## Tc00.1047053511909.40 Succinate dehydrogenase [ubiquinone] flavoprotein subunit, mitochondrial, Trypanosoma cruzi

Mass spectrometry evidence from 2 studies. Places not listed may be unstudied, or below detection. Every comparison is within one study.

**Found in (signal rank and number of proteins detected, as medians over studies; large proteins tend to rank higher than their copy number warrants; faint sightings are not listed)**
epimastigotes | no. 410 of 7500 (1 study)
cultured cells (Trypanosoma cruzi with Rattus norvegicus) | no. 280 of 3100 (1 study)
amastigotes | no. 580 of 4700 (1 study)
trypomastigotes | no. 560 of 3400 (1 study)
cultured cells | no. 690 of 3200 (1 study)

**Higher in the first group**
Trypanosoma cruzi Sylvio X10 metacyclic trypomastigotes purified from culture vs Trypanosoma cruzi Sylvio X10 epimastigotes from axenic culture; metacyclic trypomastigotes vs epimastigotes: 2.1-fold (n=4)
Trypanosoma cruzi Sylvio X10 amastigotes purified from infected H9-C2 cardiomyocyte cultures vs Trypanosoma cruzi Sylvio X10 epimastigotes from axenic culture; amastigotes vs epimastigotes: 2.5-fold (n=4)
Trypanosoma cruzi Sylvio X10 cell culture-derived trypomastigotes from infected H9-C2 cardiomyocyte cultures vs Trypanosoma cruzi Sylvio X10 epimastigotes from axenic culture; cell-derived trypomastigotes vs epimastigotes: 1.9-fold (n=4)

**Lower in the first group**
Trypanosoma cruzi CL Brener parasites; amastigote vs epimastigote stage: 1.6-fold (n=8)